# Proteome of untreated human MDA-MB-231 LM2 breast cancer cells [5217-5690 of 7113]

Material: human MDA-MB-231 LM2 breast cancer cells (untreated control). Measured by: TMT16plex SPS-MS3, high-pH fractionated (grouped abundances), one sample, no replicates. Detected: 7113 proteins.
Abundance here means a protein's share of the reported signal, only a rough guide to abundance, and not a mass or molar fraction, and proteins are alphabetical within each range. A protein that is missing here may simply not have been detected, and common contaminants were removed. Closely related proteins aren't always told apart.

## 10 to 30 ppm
A0A384ME65 (Epididymis secretory sperm binding protein); A0A3B3ITX4 (Uncharacterized protein); ABCD1 (ATP-binding cassette sub-family D member 1); ABRACL (Costars family protein ABRACL); ACSF2 (Acyl-CoA synthetase family member 2, mitochondrial); ACTBL2 (Beta-actin-like protein 2); ACVR2A (Activin receptor type-2A); ADAM19 (Disintegrin and metalloproteinase domain-containing protein 19); ADAT2 (tRNA-specific adenosine deaminase 2); ADIPOR1 (Adiponectin receptor protein 1); AGPAT1 (1-acyl-sn-glycerol-3-phosphate acyltransferase); AGPAT4 (1-acyl-sn-glycerol-3-phosphate acyltransferase delta); ALG12 (Dol-P-Man:Man(7)GlcNAc(2)-PP-Dol alpha-1,6-mannosyltransferase); AMBRA1 (Activating molecule in BECN1-regulated autophagy protein 1); AMIGO2 (cDNA FLJ34442 fis, clone HLUNG2001507, highly similar to Amphoterin-induced protein 2); AMPH (Amphiphysin); ANAPC10 (Anaphase-promoting complex subunit 10); ANKRD16 (Ankyrin repeat domain-containing protein 16); ANTXR1 (Anthrax toxin receptor 1); AP1AR (AP-1 complex-associated regulatory protein); AP5B1 (AP-5 complex subunit beta-1); APC (Adenomatous polyposis coli protein isoform t); APOL5 (Apolipoprotein L5); APOO (MICOS complex subunit MIC26); ARHGAP31 (ARHGAP31); ARHGEF40 (ARHGEF40); ARID1B (AT-rich interactive domain-containing protein 1B); ARMC5 (cDNA FLJ56625, highly similar to Mus musculus armadillo repeat containing 5 (Armc5), mRNA); ARMCX1 (Armadillo repeat-containing X-linked protein 1).
ASAP3 (Arf-GAP with SH3 domain, ANK repeat and PH domain-containing protein 3); ASB1 (Ankyrin repeat and SOCS box protein 1); ATG14 (Beclin 1-associated autophagy-related key regulator); ATP5F1E (ATP synthase F(1) complex subunit epsilon, mitochondrial); ATP6V1G1 (V-type proton ATPase subunit G); B3GNT1 (cDNA PSEC0037 fis, clone NT2RP1000800, highly similar to N-acetyllactosaminidebeta-1,3-N-acetylglucosaminyltransferase); BABAM2 (BRISC and BRCA1-A complex member 2); BAG1 (BAG family molecular chaperone regulator 1); BARD1 (BRCA1 associated RING domain 1); BET1 (BET1 homolog (S. cerevisiae)); BLOC1S4 (Biogenesis of lysosome-related organelles complex 1 subunit 4); BPHL (Serine hydrolase BPHL); BTBD9 (BTB/POZ domain-containing protein 9); BTD (Biotinidase); C12orf57 (Protein C10); C14orf1 (C14orf1 protein); C16orf70 (UPF0183 protein C16orf70); C1orf226 (Uncharacterized protein C1orf226); C1orf52 (UPF0690 protein C1orf52); C2orf69 (Mitochondrial protein C2orf69); C6orf211 (Sugar phosphate phosphatase); C8orf33 (UPF0488 protein C8orf33); C8orf82 (UPF0598 protein C8orf82); CARD11 (Caspase recruitment domain-containing protein 11); CBFA2T2 (Protein CBFA2T2); CCDC134 (Coiled-coil domain-containing protein 134); CCS (Copper chaperone for superoxide dismutase); CD302 (CD302 antigen); CDC37L1 (Hsp90 co-chaperone Cdc37-like 1).
CDC6 (Cell division control protein 6 homolog); CDCA3 (cDNA, FLJ93285, highly similar to Homo sapiens cell division cycle associated 3 (CDCA3), mRNA); CDR2L (Cerebellar degeneration-related protein 2-like); CENPH (Centromere protein H, isoform CRA_b); CENPK (Centromere protein K); CENPN (Centromere protein N); CENPX (Centromere protein X); CEP192 (Centrosomal protein of 192 kDa); CEP85 (Centrosomal protein of 85 kDa); CHD6 (Chromodomain-helicase-DNA-binding protein 6); CHMP1A (Charged multivesicular body protein 1a); CHMP6 (Charged multivesicular body protein 6); CHRAC1 (Chromatin accessibility complex protein 1); CHURC1-FNTB (Protein farnesyltransferase subunit beta); CIAO2A (Cytosolic iron-sulfur assembly component 2A); CLDND1 (Claudin domain-containing protein 1); CLK4 (CLK4 protein); CLOCK (Circadian locomoter output cycles protein kaput); CMC4 (Cx9C motif-containing protein 4); CNNM2 (Metal transporter CNNM2); COA5 (Cytochrome c oxidase assembly factor 5); COL2A1 (Collagen alpha-1(II) chain); COMMD3 (COMM domain-containing protein 3); CRIPT (Cysteine-rich PDZ-binding protein); CRY1 (Cryptochrome 1 (Photolyase-like), isoform CRA_a); CSNK1G1 (Casein kinase I isoform gamma-1); CSRP2 (Cysteine and glycine-rich protein 2); CTDSP1 (Carboxy-terminal domain RNA polymerase II polypeptide A small phosphatase 1); CTU1 (Cytoplasmic tRNA 2-thiolation protein 1).
CUEDC2 (CUE domain-containing protein 2); CYB5R4 (cDNA, FLJ93638, Homo sapiens NADPH cytochrome B5 oxidoreductase (NCB5OR), mRNA); CYBRD1 (Plasma membrane ascorbate-dependent reductase CYBRD1); CYTH1 (Cytohesin-1); CYTH3 (cDNA, FLJ94328, highly similar to Homo sapiens pleckstrin homology, Sec7 and coiled-coil domains 3 (PSCD3), mRNA); DAXX (cDNA, FLJ93506, highly similar to Homo sapiens death-associated protein 6 (DAXX), mRNA); DBI (Acyl-CoA-binding protein); DBT (Lipoamide acyltransferase component of branched-chain alpha-keto acid dehydrogenase complex, mitochondrial); DCAF10 (DDB1- and CUL4-associated factor 10); DDI2 (Protein DDI1 homolog 2); DDR1 (Epithelial discoidin domain-containing receptor 1); DDX60 (Probable ATP-dependent RNA helicase DDX60); DECR2 (Peroxisomal 2,4-dienoyl-CoA reductase [(3E)-enoyl-CoA-producing]); DENND1A (DENN domain-containing protein 1A); DENND6A (Protein DENND6A); DHODH (Dihydroorotate dehydrogenase (quinone), mitochondrial); DHRS11 (Dehydrogenase/reductase SDR family member 11); DLC1 (Rho GTPase-activating protein 7); DNAJC21 (DnaJ homolog subfamily C member 21); DNPH1 (5-hydroxymethyl-dUMP N-hydrolase); DOCK10 (Dedicator of cytokinesis protein 10); DVL1 (cDNA FLJ56847, highly similar to Segment polarity protein dishevelled homologDVL-1); EBAG9 (Receptor-binding cancer antigen-expressed on SiSo cells); ECSIT (Evolutionarily conserved signaling intermediate in Toll pathway, mitochondrial); EFNA5 (Ephrin-A5); EIF4EBP1 (Eukaryotic translation initiation factor 4E-binding protein 1); EIF5A2 (Eukaryotic translation initiation factor 5A-2); ELF1 (ETS-related transcription factor Elf-1); ELOF1 (Transcription elongation factor 1 homolog).
ENPP4 (Bis(5'-adenosyl)-triphosphatase ENPP4); ENTHD2 (AP-4 complex accessory subunit Tepsin); ERICH1 (Glutamate-rich protein 1); ESCO2 (N-acetyltransferase ESCO2); ESS2 (Splicing factor ESS-2 homolog); ETHE1 (Ethylmalonic encephalopathy 1 isoform 2); ETNK1 (Ethanolamine kinase 1); ETS1 (ETS1 protein); EVI5 (Ecotropic viral integration site 5 protein homolog); EVI5L (EVI5-like protein); F2R (Proteinase-activated receptor 1); FADS1 (Fatty acid desaturase 1); FAM168A (Protein FAM168A); FAM177A1 (Protein FAM177A1); FAM210A (Protein FAM210A); FAM83D (Chromosome 20 open reading frame 129); FAM98C (Family with sequence similarity 98, member C); FARS2 (Phenylalanine--tRNA ligase, mitochondrial); FASTKD2 (cDNA FLJ10654 fis, clone NT2RP2005901, highly similar to FAST kinase domains-containing protein 2); FBXL17 (F-box/LRR-repeat protein 17); FBXL6 (F-box/LRR-repeat protein 6); FBXO45 (F-box/SPRY domain-containing protein 1); FCGRT; FGFR1 (Fibroblast growth factor receptor 1); FHIP1B (FHF complex subunit HOOK-interacting protein 1B); FKRP (Ribitol 5-phosphate transferase FKRP); FRMD5 (FERM domain-containing protein 5); FSTL1 (Follistatin-related protein 1); FZD6 (cDNA, FLJ94402, highly similar to Homo sapiens frizzled homolog 6 (Drosophila) (FZD6), mRNA).
GAB1 (GRB2-associated-binding protein 1); GADD45GIP1 (Large ribosomal subunit protein mL64); GALC (Galactosylceramidase, isoform CRA_c); GAN (cDNA FLJ38059 fis, clone CTONG2014946, highly similar to Gigaxonin); GCNT2 (N-acetyllactosaminide beta-1,6-N-acetylglucosaminyl-transferase); GGT5 (Glutathione hydrolase 5 proenzyme); GHITM (cDNA FLJ54146, highly similar to Growth hormone-inducible transmembrane protein); GID4 (Glucose-induced degradation protein 4 homolog); GLCE (D-glucuronyl C5-epimerase); GNAI1 (Guanine nucleotide-binding protein G(i) subunit alpha-1); GON4L (YY1AP-related protein3); GPBP1 (GC-rich promoter binding protein 1, isoform CRA_c); GPR161 (G protein-coupled receptor 161, isoform CRA_b); GPR89B (cDNA FLJ55546, highly similar to Protein GPR89A); GPRC5C (G-protein-coupled receptor family C group 5 member C); GPS2 (G protein pathway suppressor 2); GSG2 (GSG2 protein); GTF2A2 (Transcription initiation factor IIA subunit 2); GTF2H2 (General transcription factor IIH subunit 2); GULP1 (PTB domain-containing engulfment adapter protein 1); GXYLT1 (Glucoside xylosyltransferase 1); H1-0 (Histone H1.0); HARS2 (cDNA, FLJ93437, highly similar to Homo sapiens histidyl-tRNA synthetase-like (HARSL), mRNA); HDAC8 (Histone deacetylase 8); HELQ (Helicase POLQ-like); HINT3 (Adenosine 5'-monophosphoramidase HINT3); HLA-B (HLA class I histocompatibility antigen, B alpha chain); HLA-DRA (HLA class II histocompatibility antigen, DR alpha chain); HMGXB4 (HMGXB4 protein).
HMOX1 (Heme oxygenase 1); HRH1 (cDNA, FLJ93323, highly similar to Homo sapiens histamine receptor H1 (HRH1), mRNA); HSD17B7 (3-keto-steroid reductase/17-beta-hydroxysteroid dehydrogenase 7); HSP90AA2P (Heat shock protein HSP 90-alpha A2); IDH3G (Isocitrate dehydrogenase [NAD] subunit gamma, mitochondrial); IFFO2 (Intermediate filament family orphan 2); IL13RA2 (Interleukin-13 receptor subunit alpha-2); IMPA2 (Inositol monophosphatase 2); INO80D (INO80 complex subunit D); IQSEC1 (cDNA FLJ60491, highly similar to IQ motif and Sec7 domain-containing protein 1); IRF9 (Interferon regulatory factor 9); ITFG1 (cDNA FLJ50727, highly similar to T-cell immunomodulatory protein); JUND (Transcription factor JunD); KANSL2 (KAT8 regulatory NSL complex subunit 2); KATNBL1; KBTBD2 (Kelch repeat and BTB (POZ) domain containing 2); KDSR (3-ketodihydrosphingosine reductase); KIAA0100 (KIAA0100, isoform CRA_a); KRAS (GTPase KRas); L3MBTL3 (Lethal(3)malignant brain tumor-like protein 3); LAMTOR2 (Ragulator complex protein LAMTOR2); LIMK2 (LIM domain kinase 2); LIX1L (cDNA FLJ46901 fis, clone UTERU3023141, highly similar to LIX1-like protein); LMF2 (Lipase maturation factor 2); LPIN1 (Phosphatidate phosphatase LPIN1); LRP10 (Low-density lipoprotein receptor-related protein 10); LRP6 (Low-density lipoprotein receptor-related protein); LRRC8E (Volume-regulated anion channel subunit LRRC8E); LSM1 (U6 snRNA-associated Sm-like protein LSm1).
MAD2L1BP (MAD2L1-binding protein); MAFG (HCG1991559, isoform CRA_f); MAN1A1 (Mannosyl-oligosaccharide 1,2-alpha-mannosidase IA); MAP3K1 (Mitogen-activated protein kinase kinase kinase 1); MAP3K4 (Mitogen-activated protein kinase kinase kinase 4); MCAT (Malonyl-CoA-acyl carrier protein transacylase, mitochondrial); MECR (Enoyl-[acyl-carrier-protein] reductase, mitochondrial); MED25 (Mediator of RNA polymerase II transcription subunit 25); METTL18 (Chromosome 1 open reading frame 156, isoform CRA_a); MGRN1 (E3 ubiquitin-protein ligase MGRN1); MINDY1 (Ubiquitin carboxyl-terminal hydrolase MINDY-1); MIS18A (Protein Mis18-alpha); MITD1 (MIT domain-containing protein 1); MMADHC (Cobalamin trafficking protein CblD); MOB2 (MOB kinase activator 2); MON1B (Vacuolar fusion protein MON1 homolog B); MRM1 (rRNA methyltransferase 1, mitochondrial); MRM3 (rRNA methyltransferase 3, mitochondrial); MRPL24 (Large ribosomal subunit protein uL24m); MRPL48 (Large ribosomal subunit protein mL48); MRPL51 (Large ribosomal subunit protein mL51); MRPL53 (Large ribosomal subunit protein mL53); MRPL9 (Large ribosomal subunit protein bL9m); MRPS15 (Small ribosomal subunit protein uS15m); MRPS18A (39S ribosomal protein S18a, mitochondrial); MRPS23 (28S ribosomal protein S23, mitochondrial); MRPS25 (Small ribosomal subunit protein mS25); MSANTD2 (Myb/SANT-like DNA-binding domain-containing protein 2); MSMO1 (Methylsterol monooxygenase 1).
MT1E (Metallothionein-1E); MTFR1 (cDNA FLJ61576, highly similar to Mitochondrial fission regulator 1); NAA20 (N-alpha-acetyltransferase 20); NAB1 (cDNA FLJ75800, highly similar to Homo sapiens NGFI-A binding protein 1 (EGR1 binding protein 1) (NAB1), mRNA); NABP2 (Oligonucleotide/oligosaccharide-binding fold containing 2B, isoform CRA_b); NANP (N-acylneuraminate-9-phosphatase); NAPEPLD (N-acyl-phosphatidylethanolamine-hydrolyzing phospholipase D); NATD1 (Protein NATD1); NCOA3 (Nuclear receptor coactivator); NDUFA11 (NADH dehydrogenase [ubiquinone] 1 alpha subcomplex subunit 11); NDUFA12 (NADH dehydrogenase [ubiquinone] 1 alpha subcomplex subunit 12); NDUFAF4 (NADH dehydrogenase [ubiquinone] 1 alpha subcomplex assembly factor 4); NDUFB7 (NADH dehydrogenase [ubiquinone] 1 beta subcomplex subunit 7); NDUFS4 (NADH dehydrogenase [ubiquinone] iron-sulfur protein 4, mitochondrial); NECTIN3 (Nectin-3); NET1 (Epididymis secretory sperm binding protein); NEU1 (Sialidase-1); NFKBIB (NF-kappa-B inhibitor beta); NFKBIE (Nuclear factor of kappa light polypeptide gene enhancer in B-cells inhibitor, epsilon, isoform CRA_a); NFYA (Nuclear transcription factor Y subunit alpha); NHLRC3 (NHL repeat-containing protein 3); NINJ1 (Ninjurin-1); NIPSNAP1 (Protein NipSnap homolog 1); NIPSNAP3A (Protein NipSnap homolog 3A); NKAPD1 (Uncharacterized protein NKAPD1); NPAT (Nuclear protein, ataxia-telangiectasia locus); NPRL3 (GATOR1 complex protein NPRL3); NRDE2 (Nuclear exosome regulator NRDE2); NUAK1 (NUAK family SNF1-like kinase 1).
NUBP2 (Cytosolic Fe-S cluster assembly factor NUBP2); NUDCD2 (NudC domain-containing protein 2); NUDT16L1; NUDT19 (Acyl-coenzyme A diphosphatase NUDT19); NUP35 (Nucleoporin NUP35); OGFOD3 (2-oxoglutarate and iron-dependent oxygenase domain-containing protein 3); ORAI1 (Calcium release-activated calcium channel protein 1); OSBPL1A (Oxysterol-binding protein); OSBPL6 (Oxysterol-binding protein-related protein 6); OTUD6B (Deubiquitinase OTUD6B); OVCA2 (Esterase OVCA2); PAAT (ATPase PAAT); PABPC3 (Polyadenylate-binding protein 3); PANX1 (Pannexin-1); PARP9 (cDNA FLJ54723, highly similar to Poly (ADP-ribose) polymerase 9); PCDHB13 (cDNA FLJ56534, highly similar to Protocadherin beta 13); PCDHGB1 (Protocadherin gamma-B1); PDCD2 (Programmed cell death protein 2); PEA15 (Phosphoprotein enriched in astrocytes 15, isoform CRA_a); PHF20L1 (Up-regulated in lung cancer 1); PHKA1 (Phosphorylase b kinase regulatory subunit); PITX1 (Pituitary homeobox 1); PLAAT3 (Phospholipase A and acyltransferase 3); PLBD1 (Phospholipase B-like 1); PLCD3 (1-phosphatidylinositol 4,5-bisphosphate phosphodiesterase delta-3); PLEKHF1 (Pleckstrin homology domain-containing family F member 1); PLEKHG3 (Pleckstrin homology domain-containing family G member 3); PLPP1 (Phospholipid phosphatase 1); PLXNA2 (Plexin-A2).
PLXND1 (Plexin-D1); POGK (Pogo transposable element with KRAB domain, isoform CRA_a); POLE4 (DNA polymerase epsilon subunit 4); POLK (DNA polymerase kappa); POLR2I (DNA-directed RNA polymerase II subunit RPB9); POLR2M (DNA-directed RNA polymerase II subunit GRINL1A); POMK (Protein O-mannose kinase); PPP1CC (Serine/threonine-protein phosphatase PP1-gamma catalytic subunit); PPP1R12B (Protein phosphatase 1 regulatory subunit 12B); PPP3CC (Serine/threonine-protein phosphatase 2B catalytic subunit gamma isoform); PRKCZ (Protein kinase C zeta type); PSEN1 (Presenilin); PSMB9 (Proteasome subunit beta); PSTPIP2 (Proline-serine-threonine phosphatase-interacting protein 2); PTTG1IP (Pituitary tumor-transforming gene 1 protein-interacting protein); Q8NFH9 (MLL/SEPTIN6 fusion protein); QRSL1 (Glutamyl-tRNA(Gln) amidotransferase subunit A, mitochondrial); QTRT1 (Queuine tRNA-ribosyltransferase catalytic subunit 1); RAB22A (Ras-related protein Rab-22A); RAB2B (Ras-related protein Rab-2B); RAB30 (Ras-related protein Rab-30); RAB3A (Ras-related protein Rab-3A); RAB43 (Ras-related protein Rab-43); RAB4B (HCG1995540, isoform CRA_c); RALBP1 (RALBP1); RASA2 (Ras GTPase-activating protein 2); RBKS (Ribokinase); RBMXL1 (RBM1); RCN3 (Reticulocalbin-3).
REXO4 (RNA exonuclease 4); RGS14 (Regulator of G-protein signalling 14, isoform CRA_a); RHOG (ARHG protein); RHOT2 (Mitochondrial Rho GTPase 2); RIT1 (GTP-binding protein Rit1); RNASEH2C (Ribonuclease H2 subunit C); RNF10 (cDNA FLJ56164, highly similar to Homo sapiens ring finger protein 10 (RNF10), mRNA); RNF114 (E3 ubiquitin-protein ligase RNF114); RNF126 (Ring finger protein 126, isoform CRA_b); RNF13 (E3 ubiquitin-protein ligase RNF13); RNF220 (E3 ubiquitin-protein ligase RNF220); RNF25 (E3 ubiquitin-protein ligase RNF25); RNF34 (E3 ubiquitin-protein ligase RNF34); RNF4 (E3 ubiquitin-protein ligase RNF4); RNF7 (cDNA, FLJ92255, highly similar to Homo sapiens ring finger protein 7 (RNF7), mRNA); RNPC3 (RNA-binding region-containing protein 3); RPF2 (Ribosome production factor 2 homolog); RPL37 (Large ribosomal subunit protein eL37); RPS6KB2 (Ribosomal protein S6 kinase beta-2); RRP36 (Ribosomal RNA processing protein 36 homolog); RWDD1 (RWD domain-containing protein 1); RXRA (Retinoic acid receptor RXR-alpha); SAC3D1 (SAC3 domain-containing protein 1); SARS2 (Serine--tRNA ligase, mitochondrial); SASS6 (cDNA FLJ54468, highly similar to Spindle assembly abnormal protein 6 homolog); SCAMP2 (Secretory carrier-associated membrane protein 2); SCAMP4 (Secretory carrier-associated membrane protein 4); SCML2 (Sex comb on midleg-like protein 2); SEC22A (Vesicle-trafficking protein SEC22a).
SERGEF (Secretion-regulating guanine nucleotide exchange factor); SERINC1 (Serine incorporator 1); SFT2D2 (Vesicle transport protein); SGOL1 (Shugoshin-like 1 (S. pombe), isoform CRA_a); SHKBP1 (cDNA, FLJ93157, highly similar to Homo sapiens SH3KBP1 binding protein 1 (SHKBP1), mRNA); SHPRH (E3 ubiquitin-protein ligase SHPRH); SIRT2 (NAD-dependent protein deacetylase sirtuin-2); SKI (Ski oncogene); SLC15A4 (Solute carrier family 15 member 4); SLC25A12 (cDNA FLJ12766 fis, clone NT2RP2001520, highly similar to Calcium-binding mitochondrial carrier protein Aralar1); SLC25A22 (Mitochondrial glutamate carrier 1); SLC26A6 (Solute carrier family 26, member 6); SLC2A3 (Solute carrier family 2, facilitated glucose transporter member 3); SLC35A2 (UDP-galactose translocator); SLC35E1 (Solute carrier family 35, member E1, isoform CRA_c); SLC35F6 (Solute carrier family 35 member F6); SLC37A4 (Glucose-6-phosphate exchanger SLC37A4); SLC39A10 (Zinc transporter ZIP10); SLC39A6 (Zinc transporter ZIP6); SLC41A3 (Solute carrier family 41 member 3); SLC6A6 (Transporter); SLC9A7 (Sodium/hydrogen exchanger); SMARCD1 (SWI/SNF related, matrix associated, actin dependent regulator of chromatin, subfamily d, member 1, isoform CRA_c); SMN1 (Survival motor neuron protein); SMUG1 (Single-strand selective monofunctional uracil DNA glycosylase); SNRNP48 (U11/U12 small nuclear ribonucleoprotein 48 kDa protein); SNUPN (Snurportin-1); SOX9 (SRY-box 9); SPIN2B (Spindlin-like protein 2, isoform CRA_a).
SPOP (Speckle-type POZ protein); SPPL2B (Signal peptide peptidase-like 2B); SREBF1 (cDNA FLJ55675, highly similar to Sterol regulatory element-binding protein 1); SREK1IP1 (Protein SREK1IP1); SSH1 (Protein phosphatase Slingshot homolog 1); ST3GAL1 (CMP-N-acetylneuraminate-beta-galactosamide-alpha-2,3-sialyltransferase 1); STC1 (Stanniocalcin 1); STIM2 (Stromal interaction molecule 2); STK32C (Serine/threonine-protein kinase 32C); STK33 (Serine/threonine-protein kinase 33); STK35 (Serine/threonine-protein kinase 35); STK38L (Serine/threonine-protein kinase 38-like); SYDE1 (SYDE1); TAF10 (Transcription initiation factor TFIID subunit 10); TAF9 (Transcription initiation factor TFIID subunit 9); TBC1D22B (TBC1 domain family member 22B); TCEAL3 (Transcription elongation factor A protein-like 3); TCIRG1 (V-type proton ATPase subunit a); TCP11L2 (T-complex protein 11-like protein 2); TEFM (Transcription elongation factor, mitochondrial); TFAP2C (Transcription factor AP-2 gamma); TFB1M (rRNA adenine N(6)-methyltransferase); TFDP2 (Transcription factor Dp-2); TFPT (TCF3 (E2A) fusion partner (In childhood Leukemia), isoform CRA_c); TIMM21 (Chromosome 18 open reading frame 55, isoform CRA_b); TIMM23 (Mitochondrial import inner membrane translocase subunit Tim23); TIMP1 (Metalloproteinase inhibitor 1); TMCO4 (Transmembrane and coiled-coil domain-containing protein 4); TMED3 (Testis tissue sperm-binding protein Li 48e).
TMEM102 (Transmembrane protein 102); TMEM106B (TMEM106B protein); TMEM131 (Transmembrane protein 131); TMEM154 (Transmembrane protein 154); TMEM165 (Putative divalent cation/proton antiporter TMEM165); TMEM184C (Transmembrane protein 184C); TMEM33; TMEM41A (Transmembrane protein 41A); TMEM41B (cDNA FLJ54898, highly similar to Homo sapiens transmembrane protein 41B (TMEM41B), mRNA); TMEM59 (Transmembrane protein 59); TPRG1L (Tumor protein p63-regulated gene 1-like protein); TRA2A (Transformer-2 protein homolog alpha); TRAPPC6B (Trafficking protein particle complex subunit 6B); TRIM11 (E3 ubiquitin-protein ligase TRIM11); TRIM13 (E3 ubiquitin-protein ligase TRIM13); TRIM14 (Tripartite motif-containing 14, isoform CRA_a); TRIM2 (Tripartite motif-containing protein 2); TRIM27 (Zinc finger protein RFP); TRIM36 (E3 ubiquitin-protein ligase TRIM36); TRIM6-TRIM34 (TRIM6-TRIM34 readthrough); TRIML2 (Probable E3 ubiquitin-protein ligase TRIML2); TSSC4 (U5 small nuclear ribonucleoprotein TSSC4); TTC7B (Tetratricopeptide repeat protein 7B); TTN (Titin); TUBB2B (cDNA FLJ53906, highly similar to Tubulin beta chain); TUBGCP4 (Gamma-tubulin complex component 4); TUFT1 (cDNA FLJ58031, highly similar to Tuftelin); TXNDC15 (Thioredoxin domain-containing protein 15); UBE2F (NEDD8-conjugating enzyme UBE2F).
UBE2J2 (Ubiquitin-conjugating enzyme E2 J2); UBE2L6 (Ubiquitin/ISG15-conjugating enzyme E2 L6); ULK1 (Serine/threonine-protein kinase ULK1); UNKL (Putative E3 ubiquitin-protein ligase UNKL); UQCRH (UQCRH protein); UQCRQ (Cytochrome b-c1 complex subunit 8); UROS (Uroporphyrinogen III synthase isoform 2); USF2 (Upstream stimulatory factor 2); UVRAG (cDNA FLJ59314, highly similar to UV radiation resistance-associated gene protein); VAMP4 (Vesicle-associated membrane protein 4); VIMP (Selenoprotein S); VPS25 (Vacuolar protein-sorting-associated protein 25); VRK2 (VRK2 protein); WASH6P (Actin nucleation promoting factor); WDR20 (WD repeat-containing protein 20); WDR83 (WD repeat domain-containing protein 83); WLS (Protein wntless homolog); XPR1 (Solute carrier family 53 member 1); YBEY (Chromosome 21 open reading frame 57); YEATS4 (YEATS domain-containing protein 4); YIPF4 (Protein YIPF4); YIPF6 (Protein YIPF); YY1AP1 (YY1AP1 protein); YY2 (Transcription factor YY2); ZBTB43 (Zinc finger and BTB domain-containing protein 43); ZC2HC1A (Zinc finger C2HC domain-containing protein 1A); ZER1 (Protein zer-1 homolog); ZFP36L1 (cDNA FLJ14140 fis, clone MAMMA1002858, highly similar to Butyrate response factor 1); ZFYVE27 (Protrudin).
ZMIZ1 (Retinoic acid induced 17, isoform CRA_a); ZNF187 (Zinc finger and SCAN domain-containing protein 26); ZNF24 (Zinc finger protein 24 (KOX 17), isoform CRA_b); ZNF451 (E3 SUMO-protein ligase ZNF451); ZNF511 (Zinc finger protein 511); ZNF574 (Zinc finger protein 574); ZNF655 (Zinc finger protein 655); ZNF827 (Zinc finger protein 827); ZNF98 (Zinc finger protein 98); ZNHIT6 (Box C/D snoRNA protein 1).